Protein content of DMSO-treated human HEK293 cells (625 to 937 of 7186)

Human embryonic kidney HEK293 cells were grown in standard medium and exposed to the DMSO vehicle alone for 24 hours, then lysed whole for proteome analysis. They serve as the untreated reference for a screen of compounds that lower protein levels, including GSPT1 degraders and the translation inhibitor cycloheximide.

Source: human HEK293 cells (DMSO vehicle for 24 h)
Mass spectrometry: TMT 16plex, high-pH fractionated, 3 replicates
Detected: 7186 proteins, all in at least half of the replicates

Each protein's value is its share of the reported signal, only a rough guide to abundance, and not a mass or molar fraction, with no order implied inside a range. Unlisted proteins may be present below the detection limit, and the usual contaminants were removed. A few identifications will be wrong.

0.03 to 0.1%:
ATP-binding cassette sub-family F member 2 (ABCF2) [Q9UG63]
Cytoplasmic aconitate hydratase (ACO1) [P21399]
Fatty acid CoA ligase Acsl3 (ACSL3) [O95573]
Adenylosuccinate lyase (ADSL) [P30566]
4-trimethylaminobutyraldehyde dehydrogenase (ALDH9A1) [P49189]
RNA helicase aquarius (AQR) [O60306]
ATP synthase peripheral stalk subunit d, mitochondrial (ATP5PD) [O75947]
V-type proton ATPase catalytic subunit A (ATP6V1A) [P38606]
Ataxin-2-like protein (ATXN2L) [Q8WWM7]
Biorientation of chromosomes in cell division protein 1-like 1 (BOD1L1) [Q8NFC6]
Nucleosome-remodeling factor subunit BPTF (BPTF) [Q12830]
Mitotic checkpoint protein BUB3 (BUB3) [O43684]
eIF5-mimic protein 2 (BZW1) [Q7L1Q6]
Calpain-2 catalytic subunit (CAPN2) [P17655]
Caprin-1 (CAPRIN1) [Q14444]
Coiled-coil and C2 domain-containing protein 1A (CC2D1A) [Q6P1N0]
Cell division cycle and apoptosis regulator protein 1 (CCAR1) [Q8IX12]
CLIP-associating protein 1 (CLASP1) [Q7Z460]
Chloride intracellular channel protein 4 (CLIC4) [Q9Y696]
ATP-dependent clpX-like chaperone, mitochondrial (CLPX) [O76031]
Clustered mitochondria protein homolog (CLUH) [O75153]
Coronin-1C (CORO1C) [Q9ULV4]
Citrate synthase, mitochondrial (CS) [O75390]
Catenin delta-1 (CTNND1) [O60716]
CTP synthase 1 (CTPS1) [P17812]
RNA polymerase-associated protein CTR9 homolog (CTR9) [Q6PD62]
Cullin-2 (CUL2) [Q13617]
NADH-cytochrome b5 reductase 3 (CYB5R3) [P00387]
Cytoplasmic FMR1-interacting protein 1 (CYFIP1) [Q7L576]
ATP-dependent RNA helicase DDX19A (DDX19A) [Q9NUU7]
Probable ATP-dependent RNA helicase DDX23 (DDX23) [Q9BUQ8]
Endoribonuclease Dicer (DICER1) [Q9UPY3]
Exosome complex exonuclease RRP44 (DIS3) [Q9Y2L1]
Dihydrolipoyl dehydrogenase, mitochondrial (DLD) [P09622]
Enoyl-CoA hydratase, mitochondrial (ECHS1) [P30084]
Eukaryotic translation initiation factor 2A (EIF2A) [Q9BY44]
Eukaryotic translation initiation factor 3 subunit D (EIF3D) [O15371]
Eukaryotic translation initiation factor 3 subunit L (EIF3L) [Q9Y262]
Zinc phosphodiesterase ELAC protein 2 (ELAC2) [Q9BQ52]
Elongator complex protein 1 (ELP1) [O95163]
Exosome complex component 10 (EXOSC10) [Q01780]
Farnesyl pyrophosphate synthase (FDPS) [P14324]
Four and a half LIM domains protein 1 (FHL1) [Q5JXI8]
RNA-binding protein FXR2 (FXR2) [P51116]
GRIP and coiled-coil domain-containing protein 2 (GCC2) [Q8IWJ2]
Gamma-glutamyl hydrolase (GGH) [Q92820]
Golgi apparatus protein 1 (GLG1) [Q92896]
Glycerol-3-phosphate dehydrogenase, mitochondrial (GPD2) [P43304]
G-rich sequence factor 1 (GRSF1) [Q12849]
GTP-binding protein 4 (GTPBP4) [Q9BZE4]
Trifunctional enzyme subunit beta, mitochondrial (HADHB) [P55084]
HBS1-like protein (HBS1L) [Q9Y450]
Histone deacetylase 1 (HDAC1) [Q13547]
High mobility group protein B2 (HMGB2) [P26583]
Heterogeneous nuclear ribonucleoprotein F (HNRNPF) [P52597]
HSPE1-MOB4 readthrough (HSPE1-MOB4) [S4R3N1]
17S U2 SnRNP complex component HTATSF1 (HTATSF1) [O43719]
Insulin-degrading enzyme (IDE) [P14735]
Isocitrate dehydrogenase [NADP] cytoplasmic (IDH1) [O75874]
Protein Red (IK) [Q13123]
Integrin alpha-V (ITGAV) [P06756]
Junction plakoglobin (JUP) [P14923]
Kinesin-like protein KIF23 (KIF23) [Q02241]
Kinesin light chain 2 (KLC2) [Q9H0B6]
Kinetochore-associated protein 1 (KNTC1) [P50748]
Laminin subunit beta-1 (LAMB1) [P07942]
Ribosomal biogenesis protein LAS1L (LAS1L) [Q9Y4W2]
Delta(14)-sterol reductase LBR (LBR) [Q14739]
Mitochondrial proton/calcium exchanger protein (LETM1) [O95202]
DNA ligase 1 (LIG1) [P18858]
Protein ERGIC-53 (LMAN1) [P49257]
Lon protease homolog, mitochondrial (LONP1) [P36776]
Leucine-rich repeat flightless-interacting protein 1 (LRRFIP1) [Q32MZ4]
Helicase MOV-10 (MOV10) [Q9HCE1]
Myosin phosphatase Rho-interacting protein (MPRIP) [Q6WCQ1]
Double-strand break repair protein MRE11 (MRE11) [P49959]
Metastasis-associated protein MTA2 (MTA2) [O94776]
Protein LYRIC (MTDH) [Q86UE4]
Unconventional myosin-XVIIIa (MYO18A) [Q92614]
Unconventional myosin-Ic (MYO1C) [O00159]
Unconventional myosin-Id (MYO1D) [O94832]
Nucleosome assembly protein 1-like 1 (NAP1L1) [B7Z9C2]
RNA cytidine acetyltransferase (NAT10) [Q9H0A0]
Condensin complex subunit 3 (NCAPG) [Q9BPX3]
Nuclear cap-binding protein subunit 1 (NCBP1) [Q09161]
Kinetochore protein NDC80 homolog (NDC80) [O14777]
Neurofibromin (NF1) [P21359]
28S rRNA (cytosine(4447)-C(5))-methyltransferase (NOP2) [P46087]
Nuclear protein localization protein 4 homolog (NPLOC4) [Q8TAT6]
Nuclear ubiquitous casein and cyclin-dependent kinase substrate 1 (NUCKS1) [Q9H1E3]
Nuclear pore complex protein Nup155 (NUP155) [O75694]
Nucleoporin NUP188 (NUP188) [Q5SRE5]
Nuclear pore membrane glycoprotein 210 (NUP210) [Q8TEM1]
Nuclear pore complex protein Nup50 (NUP50) [Q9UKX7]
Serine/threonine-protein kinase PAK 2 (PAK2) [Q13177]
Parkinson disease protein 7 (PARK7) [Q99497]
Pericentriolar material 1 protein (PCM1) [Q15154]
PDZ and LIM domain protein 5 (PDLIM5) [Q96HC4]
Phosphoglucomutase-1 (PGM1) [P36871]
Phosphoacetylglucosamine mutase (PGM3) [O95394]
Prohibitin 1 (PHB1) [P35232]
PH-interacting protein (PHIP) [Q8WWQ0]
Presequence protease, mitochondrial (PITRM1) [Q5JRX3]
Serine/threonine-protein kinase N2 (PKN2) [Q16513]
Phospholipase A-2-activating protein (PLAA) [Q9Y263]
DNA-directed RNA polymerase I subunit RPA1 (POLR1A) [O95602]
Ribose-phosphate pyrophosphokinase 2 (PRPS2) [P11908]
Phosphoserine aminotransferase (PSAT1) [Q9Y617]
Proteasome subunit alpha type-6 (PSMA6) [P60900]
26S proteasome non-ATPase regulatory subunit 6 (PSMD6) [Q15008]
Proteasome activator complex subunit 1 (PSME1) [Q06323]
Tyrosine-protein phosphatase non-receptor type 11 (PTPN11) [Q06124]
Glycogen phosphorylase, brain form (PYGB) [P11216]
Rab3 GTPase-activating protein non-catalytic subunit (RAB3GAP2) [Q9H2M9]
Ras-related protein Rab-5C (RAB5C) [P51148]
Ankycorbin (RAI14) [Q9P0K7]
E3 ubiquitin-protein ligase RBBP6 (RBBP6) [Q7Z6E9]
RNA-binding protein 25 (RBM25) [P49756]
RNA-binding protein 28 (RBM28) [Q9NW13]
E3 ubiquitin-protein ligase BRE1A (RNF20) [Q5VTR2]
E3 ubiquitin-protein ligase BRE1B (RNF40) [O75150]
60S ribosomal protein L10 (RPL10) [F8W7C6]
Large ribosomal subunit protein eL13 (RPL13) [P26373]
Large ribosomal subunit protein uL13 (RPL13A) [P40429]
Large ribosomal subunit protein eL19 (RPL19) [P84098]
Large ribosomal subunit protein uL14 (RPL23) [P62829]
Large ribosomal subunit protein eL30 (RPL30) [P62888]
Large ribosomal subunit protein eL34 (RPL34) [P49207]
Large ribosomal subunit protein uL29 (RPL35) [P42766]
RPS10-NUDT3 readthrough (RPS10-NUDT3) [A0A1W2PQS6]
Small ribosomal subunit protein uS15 (RPS13) [P62277]
Small ribosomal subunit protein uS9 (RPS16) [P62249]
Small ribosomal subunit protein eS25 (RPS25) [P62851]
Small ribosomal subunit protein uS7 (RPS5) [P46782]
Ribosomal RNA processing protein 1 homolog B (RRP1B) [Q14684]
U4/U6.U5 tri-snRNP-associated protein 1 (SART1) [O43290]
Spliceosome associated factor 3, U4/U6 recycling protein (SART3) [Q15020]
Myotubularin-related protein 5 (SBF1) [O95248]
Protein transport protein Sec24C (SEC24C) [P53992]
Protein transport protein Sec31A (SEC31A) [O94979]
Translocation protein SEC63 homolog (SEC63) [Q9UGP8]
Septin-9 (SEPTIN9) [Q9UHD8]
Protein SET (SET/SETSIP) [Q01105]
Paired amphipathic helix protein Sin3a (SIN3A) [Q96ST3]
Superkiller complex protein 2 (SKIC2) [Q15477]
Phosphate carrier protein, mitochondrial (SLC25A3) [F8VVM2]
SWI/SNF-related matrix-associated actin-dependent regulator of chromatin subfamily A member 4 (SMARCA4) [P51532]
U1 small nuclear ribonucleoprotein 70 kDa (SNRNP70) [P08621]
Small nuclear ribonucleoprotein Sm D2 (SNRPD2) [P62316]
SNW domain-containing protein 1 (SNW1) [Q13573]
Superoxide dismutase [Cu-Zn] (SOD1) [P00441]
Signal recognition particle subunit SRP72 (SRP72) [O76094]
Serine/arginine-rich splicing factor 1 (SRSF1) [Q07955]
Serine/arginine-rich splicing factor 3 (SRSF3) [P84103]
TATA-binding protein-associated factor 2N (TAF15) [Q92804]
Tubulin-specific chaperone A (TBCA) [O75347]
Tubulin-folding cofactor B (TBCB) [Q99426]
Tubulin-specific chaperone E (TBCE) [Q15813]
Testin (TES) [Q9UGI8]
Transducin-like enhancer protein 3 (TLE3) [H0YL70]
Tropomodulin-3 (TMOD3) [Q9NYL9]
Transportin-1 (TNPO1) [Q92973]
TP53-binding protein 1 (TP53BP1) [Q12888]
Translationally-controlled tumor protein (TPT1) [P13693]
E3 ubiquitin/ISG15 ligase TRIM25 (TRIM25) [Q14258]
Dual specificity protein kinase TTK (TTK) [P33981]
Thioredoxin-like protein 1 (TXNL1) [O43396]
Splicing factor U2AF 65 kDa subunit (U2AF2) [P26368]
Nucleolar transcription factor 1 (UBTF) [P17480]
Cytochrome b-c1 complex subunit 2, mitochondrial (UQCRC2) [P22695]
General vesicular transport factor p115 (USO1) [O60763]
U3 small nucleolar RNA-associated protein 14 homolog A (UTP14A) [Q9BVJ6]
Prefoldin subunit 3 (VBP1) [P61758]
Non-selective voltage-gated ion channel VDAC3 (VDAC3) [Q9Y277]
Intermembrane lipid transfer protein VPS13C (VPS13C) [Q709C8]
Vacuolar protein sorting-associated protein 4B (VPS4B) [O75351]
YLP motif-containing protein 1 (YLPM1) [P49750]
3'-5' RNA helicase YTHDC2 (YTHDC2) [Q9H6S0]
14-3-3 protein gamma (YWHAG) [P61981]
Zinc finger FYVE domain-containing protein 16 (ZFYVE16) [Q7Z3T8]

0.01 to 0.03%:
Acetyl-CoA acetyltransferase, cytosolic (ACAT2) [Q9BWD1]
Actin-related protein 2 (ACTR2) [P61160]
Adenylate kinase 2, mitochondrial (AK2) [P54819]
Acidic leucine-rich nuclear phosphoprotein 32 family member B (ANP32B) [Q92688]
AP-1 complex subunit beta-1 (AP1B1) [Q10567]
AT-rich interactive domain-containing protein 1A (ARID1A) [O14497]
Plasma membrane calcium-transporting ATPase 1 (ATP2B1) [P20020]
Ataxin-10 (ATXN10) [Q9UBB4]
BAG family molecular chaperone regulator 3 (BAG3) [O95817]
Bromodomain-containing protein 2 (BRD2) [P25440]
Basigin (BSG) [P35613]
Transcription factor BTF3 (BTF3) [P20290]
eIF5-mimic protein 1 (BZW2) [Q9Y6E2]
Calpain-1 catalytic subunit (CAPN1) [P07384]
Hsp90 co-chaperone Cdc37 (CDC37) [Q16543]
Cyclin-dependent kinase 12 (CDK12) [Q9NYV4]
Centrosomal protein of 170 kDa (CEP170) [Q5SW79]
Chromodomain-helicase-DNA-binding protein 1 (CHD1) [O14646]
Anamorsin (CIAPIN1) [Q6FI81]
Crooked neck-like protein 1 (CRNKL1) [Q9BZJ0]
Cleavage stimulation factor subunit 3 (CSTF3) [Q12996]
Homeobox protein cut-like 1 (CUX1) [P39880]
Drebrin-like protein (DBNL) [Q9UJU6]
Probable ATP-dependent RNA helicase DDX27 (DDX27) [Q96GQ7]
ATP-dependent RNA helicase DDX54 (DDX54) [Q8TDD1]
Pre-mRNA-splicing factor ATP-dependent RNA helicase DHX16 (DHX16) [O60231]
Pre-mRNA-splicing factor ATP-dependent RNA helicase PRP16 (DHX38) [Q92620]
H/ACA ribonucleoprotein complex subunit DKC1 (DKC1) [O60832]
Dihydrolipoyllysine-residue acetyltransferase component of pyruvate dehydrogenase complex, mitochondrial (DLAT) [P10515]
DnaJ homolog subfamily B member 1 (DNAJB1) [P25685]
Eukaryotic translation initiation factor 3 subunit M (EIF3M) [Q7L2H7]
ELAV-like protein 1 (ELAVL1) [Q15717]
ER membrane protein complex subunit 1 (EMC1) [Q8N766]
Electron transfer flavoprotein subunit alpha, mitochondrial (ETFA) [P13804]
Exocyst complex component 4 (EXOC4) [Q96A65]
Fatty acid-binding protein 5 (FABP5) [Q01469]
Constitutive coactivator of PPAR-gamma-like protein 1 (FAM120A) [Q9NZB2]
Fanconi anemia group D2 protein (FANCD2) [Q9BXW9]
rRNA 2'-O-methyltransferase fibrillarin (FBL) [P22087]
Flotillin-2 (FLOT2) [Q14254]
Fragile X messenger ribonucleoprotein 1 (FMR1) [Q06787]
pre-rRNA 2'-O-ribose RNA methyltransferase FTSJ3 (FTSJ3) [Q8IY81]
Golgi-specific brefeldin A-resistance guanine nucleotide exchange factor 1 (GBF1) [Q92538]
Rab GDP dissociation inhibitor alpha (GDI1) [P31150]
GRB10-interacting GYF protein 2 (GIGYF2) [Q6Y7W6]
Glutaredoxin-3 (GLRX3) [O76003]
Guanine nucleotide-binding protein-like 3 (GNL3) [Q9BVP2]
Golgin subfamily A member 3 (GOLGA3) [Q08378]
Aspartate aminotransferase, cytoplasmic (GOT1) [P17174]
Histone deacetylase 2 (HDAC2) [Q92769]
E3 ubiquitin-protein ligase HERC2 (HERC2) [O95714]
Hepatocyte growth factor-regulated tyrosine kinase substrate (HGS) [O14964]
Heterogeneous nuclear ribonucleoprotein H3 (HNRNPH3) [P31942]
Isoleucine--tRNA ligase, mitochondrial (IARS2) [Q9NSE4]
Isocitrate dehydrogenase [NAD] subunit beta, mitochondrial (IDH3B) [O43837]
Insulin receptor substrate 4 (IRS4) [O14654]
Inositol 1,4,5-trisphosphate-gated calcium channel ITPR2 (ITPR2) [Q14571]
KH domain-containing, RNA-binding, signal transduction-associated protein 1 (KHDRBS1) [Q07666]
Kinesin-like protein KIF14 (KIF14) [Q15058]
Kinesin-like protein KIFC1 (KIFC1) [Q9BW19]
Leucine-rich repeat-containing protein 47 (LRRC47) [Q8N1G4]
Protein mago nashi homolog 2 (MAGOHB) [Q96A72]
Mitogen-activated protein kinase 1 (MAPK1) [P28482]
Microtubule-associated protein RP/EB family member 2 (MAPRE2) [Q15555]
NAD-dependent malic enzyme, mitochondrial (ME2) [P23368]
Methionine aminopeptidase 2 (METAP2) [P50579]
Malectin (MLEC) [Q14165]
Methylmalonyl-CoA mutase, mitochondrial (MMUT) [P22033]
Unconventional myosin-Va (MYO5A) [Q9Y4I1]
Myoferlin (MYOF) [Q9NZM1]
N-acetylneuraminate-9-phosphate synthase (NANS) [Q9NR45]
Condensin complex subunit 2 (NCAPH) [Q15003]
Glycylpeptide N-tetradecanoyltransferase 1 (NMT1) [P30419]
Nucleolar protein 56 (NOP56) [O00567]
NSFL1 cofactor p47 (NSFL1C) [Q9UNZ2]
ADP-sugar pyrophosphatase (NUDT5) [Q9UKK9]
Nuclear pore complex protein Nup107 (NUP107) [P57740]
UDP-N-acetylglucosamine--peptide N-acetylglucosaminyltransferase 110 kDa subunit (OGT) [O15294]
Dynamin-like GTPase OPA1, mitochondrial (OPA1) [O60313]
Oxysterol-binding protein-related protein 8 (OSBPL8) [Q9BZF1]
Platelet-activating factor acetylhydrolase IB subunit beta (PAFAH1B1) [P43034]
Pericentrin (PCNT) [O95613]
Peptidyl-prolyl cis-trans isomerase NIMA-interacting 1 (PIN1) [Q13526]
Peptidyl-prolyl cis-trans isomerase NIMA-interacting 4 (PIN4) [Q9Y237]
DNA polymerase delta catalytic subunit (POLD1) [P28340]
Polymerase delta-interacting protein 3 (POLDIP3) [Q9BY77]
NADPH--cytochrome P450 reductase (POR) [P16435]
Serine/threonine-protein phosphatase PP1-alpha catalytic subunit (PPP1CA) [P62136]
Serine/threonine-protein phosphatase 2A catalytic subunit alpha isoform (PPP2CA) [P67775]
Protein regulator of cytokinesis 1 (PRC1) [O43663]
Thioredoxin-dependent peroxide reductase, mitochondrial (PRDX3) [P30048]
Proteasome subunit alpha type-4 (PSMA4) [P25789]
26S proteasome regulatory subunit 10B (PSMC6) [P62333]
26S proteasome non-ATPase regulatory subunit 13 (PSMD13) [Q9UNM6]
26S proteasome non-ATPase regulatory subunit 4 (PSMD4) [Q5VWC4]
Inactive tyrosine-protein kinase 7 (PTK7) [Q13308]
RNA-binding protein Raly (RALY) [Q9UKM9]
Reticulocalbin-2 (RCN2) [Q14257]
Transforming protein RhoA (RHOA) [P61586]
mRNA cap guanine-N(7) methyltransferase (RNMT) [O43148]
RNA polymerase II-associated protein 3 (RPAP3) [Q9H6T3]
Large ribosomal subunit protein uL11 (RPL12) [P30050]
Large ribosomal subunit protein eL32 (RPL32) [P62910]
Large ribosomal subunit protein eL33 (RPL35A) [P18077]
Large ribosomal subunit protein uL2 (RPL8) [P62917]
Small ribosomal subunit protein uS8 (RPS15A) [P62244]
Small ribosomal subunit protein uS13 (RPS18) [P62269]
Small ribosomal subunit protein eS24 (RPS24) [P62847]
Small ribosomal subunit protein uS4 (RPS9) [P46781]
RNA transcription, translation and transport factor protein (RTRAF) [Q9Y224]
Scinderin (SCIN) [Q9Y6U3]
Septin-2 (SEPTIN2) [Q15019]
Serpin B6 (SERPINB6) [P35237]
Mitochondrial 2-oxoglutarate/malate carrier protein (SLC25A11) [Q02978]
Signal recognition particle subunit SRP54 (SRP54) [P61011]
Signal recognition particle subunit SRP68 (SRP68) [Q9UHB9]
SRSF protein kinase 1 (SRPK1) [Q96SB4]
Serine/arginine-rich splicing factor 4 (SRSF4) [Q08170]
Signal transducer and activator of transcription 1-alpha/beta (STAT1) [P42224]
Succinate--CoA ligase [ADP-forming] subunit beta, mitochondrial (SUCLA2) [Q9P2R7]
TAR DNA-binding protein 43 (TARDBP) [Q13148]
THO complex subunit 1 (THOC1) [Q96FV9]
THUMP domain-containing protein 1 (THUMPD1) [Q9NXG2]
Torsin-1A-interacting protein 1 (TOR1AIP1) [Q5JTV8]
Targeting protein for Xklp2 (TPX2) [Q9ULW0]
Alpha-taxilin (TXLNA) [P40222]
U2 snRNP-associated SURP motif-containing protein (U2SURP) [O15042]
Vesicle-associated membrane protein-associated protein A (VAPA) [Q9P0L0]
WD repeat-containing protein 36 (WDR36) [Q8NI36]
Serine/threonine-protein kinase WNK1 (WNK1) [Q9H4A3]
Exportin-7 (XPO7) [Q9UIA9]
DBIRD complex subunit ZNF326 (ZNF326) [Q5BKZ1]
Zyxin (ZYX) [Q15942]